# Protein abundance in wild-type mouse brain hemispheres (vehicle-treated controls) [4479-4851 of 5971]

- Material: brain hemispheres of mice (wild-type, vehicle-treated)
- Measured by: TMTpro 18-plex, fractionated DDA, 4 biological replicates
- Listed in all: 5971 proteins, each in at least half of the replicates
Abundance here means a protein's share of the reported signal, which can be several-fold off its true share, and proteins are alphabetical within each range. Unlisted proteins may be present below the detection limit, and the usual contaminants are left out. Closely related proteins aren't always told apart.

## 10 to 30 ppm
- Aatk
- Adpgk
- Agbl4
- Agtpbp1
- Akt1s1
- Akt2
- Alg1
- Anapc2
- Anapc5
- Anks1a
- Ano8
- Antkmt
- Apob
- Aqr
- Arhgef28
- Arhgef33
- Arhgef6
- Arid1a
- Arid1b
- Arrb2
- Asphd2
- Atg2a
- Atp11a
- Baalc
- Babam2
- Bace1
- Bbs7
- Bcl7a
- Bnip3
- Bod1l
- C1qa
- C3
- Ca3
- Cachd1
- Ccdc13
- Ccdc85c
- Cd38
- Cd44
- Cdh18
- Cdh6
- Cdh8
- Cert1
- Ces1c
- Chn2
- Clgn
- Cmc1
- Cmtm4
- Cnn1
- Cnot2
- Cnot9
- Cnpy2
- Cnpy4
- Cnst
- Commd1
- Commd5
- Commd7
- Commd9
- Coq7
- Cpne8
- Cpsf1
- Cr1l
- Cracd
- Crot
- Csnk1g2
- Cstf1
- Cstf3
- Ctcf
- Cuedc1
- Cul9
- Cyb5r4
- D3Ertd751e
- Dad1
- Dido1
- Dnmt1
- Dpm1
- Ears2
- Ehbp1l1
- Eif6
- Elp4
- Emc10
- Eno3
- Enpp5
- Entpd1
- Ephb1
- Etnk1
- Fam107a
- Fam107b
- Fam234a
- Fam98c
- Faxc
- Fen1
- Fgd4
- Fhl2
- Fhod3
- Flrt2
- Flrt3
- Fmo1
- Fnta
- Fut8
- Galt
- Gamt
- Gfod1
- Gigyf2
- Glipr2
- Glrx2
- Gosr1
- Gpat4
- Gpr107
- Grcc10
- Gsdme
- Gtf2f2
- Hdac9
- Heatr6
- Ikbkg
- Ilkap
- Inpp5k
- Irf2bpl
- Irgm1
- Islr2
- Jpt2
- Kcnb1
- Kcnk10
- Kdm1a
- Klhl11
- Kndc1
- Lamtor5
- Lbr
- Lipe
- Lmbrd1
- Lpp
- Lrfn1
- Lrrc73
- Luc7l2
- Lyplal1
- Mast2
- Mbd3
- Mid2
- Mkln1
- Mme
- Mob2
- Mon1b
- Mri1
- Mrpl18
- Mrpl20
- Mrpl22
- Mrpl24
- Mrpl28
- Mrpl4
- Mrpl43
- Mrpl44
- Mrpl46
- Mrps11
- Mrps2
- Mrps24
- Mrps25
- Mterf2
- Mtfr1l
- Mtmr6
- Mtr
- Mvb12a
- Mvk
- Myrip
- Naa12
- Nacad
- Nagk
- Ncbp2
- Ncor2
- Nf2
- Nfat5
- Ngly1
- Nkiras1
- Nucb2
- Nudt15
- Nup188
- Nup37
- Nyap2
- Olfm3
- Optn
- Osbpl10
- Osbpl11
- Osgep
- Pag1
- Pals1
- Pank2
- Pard6a
- Parn
- Pbx2/Pbx1
- Pcdha12
- Pcdha4/Pcdhga4
- Pcdhga11
- Pcif1
- Pcp2
- Pdcd4
- Pdcl3
- Pelo
- Pex11b
- Phf2
- Pik3c2a
- Pip4p1
- Pkia
- Pnkd
- Pnpla6
- Polr2g
- Prcp
- Prkab1
- Prkci
- Prkcz
- Prkg2
- Prpf31
- Prpf39
- Prrc2b
- Prrt1
- Ptk7
- Ptpdc1
- Ptpn4
- UPF0690 protein C1orf52 homolog (Q9CWU4)
- R3hdm2
- Ranbp10
- Ranbp6
- Rasgef1a
- Rbm26
- Rbm4b/Rbm4
- Rcan2
- Reln
- Retreg3
- Rftn1
- Rgma
- Rnf181
- Rnf25
- Rnf40
- Rpgr
- Rrp12
- Rsph1
- Rufy1
- Rwdd4
- Sbno1
- Scaf4
- Scfd2
- Scgn
- Scly
- Sdhaf2
- Sdhc
- Sec11a
- Sec16a
- Selenoo
- Sfr1
- Sharpin
- Sirt3
- Slc20a2
- Slc25a24
- Slc30a10
- Slc38a1
- Slc44a2
- Slc6a15
- Slc7a1
- Slc7a14
- Slc7a5
- Smad4
- Smim12
- Smyd2
- Snrpn/Snrpb
- Snx10
- Snx13
- Snx17
- Sorbs3
- Spcs1
- Spg21
- Srp14
- Ssh2
- Ssr1
- Stk38
- Strip2
- Stx8
- Sult1d1
- Susd5
- Swap70
- Syt13
- Tab1
- Tada3
- Tbc1d22a
- Tdrd7
- Tfcp2
- Tgs1
- Tinagl1
- Tle5
- Tm9sf3
- Tmem106b
- Tmem181a
- Tmem214
- Tmem33
- Tmod3
- Tp53rkb
- Trhr
- Trip12
- Tsc22d1
- Tspan9
- Ttc39c
- Ttyh3
- Tyro3
- Ubac2
- Ufm1
- Ulk3
- Unc5b
- Unk
- Vamp7
- Vps37b
- Wars2
- Wdr45b
- Wdr81
- Xpo4
- Xrn1
- Ydjc
- Yes1
- Zbtb11
- Zc3h18
- Zc3h7b

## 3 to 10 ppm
- Acsl5
- Acy3
- Agt
- Akap6
- Akap8
- Alg5
- Ambra1
- Ankrd17
- Arl2bp
- Atxn1
- Camta2/Camta1
- Cdk9
- Commd4
- Ctnnbip1
- Dennd5b
- Eepd1
- Ergic3
- F11r
- Fsip2
- Gm20441
- Gramd4
- Hmgcs2
- Ift25
- Ighg/Ighg2b/Ighg2a
- Kcnj16
- Khdrbs2
- Lemd3
- Lims1
- Mrpl33
- Mrps18b
- Mrto4
- Nup160
- Osbpl7
- Polr2l
- Prex2
- Prickle1
- Ptdss2
- Ptp4a2/Ptp4a1
- Rab11fip1
- Rabac1
- S100a9
- Slc38a2
- Smarcal1
- Snx11
- Sox1
- Spred3
- Stxbp4
- Tha1
- Thg1l
- Timp2
- Tmed5
- Tmem9b
- Trip4
- Ttc3
- Uevld
- Vasp
- Yjefn3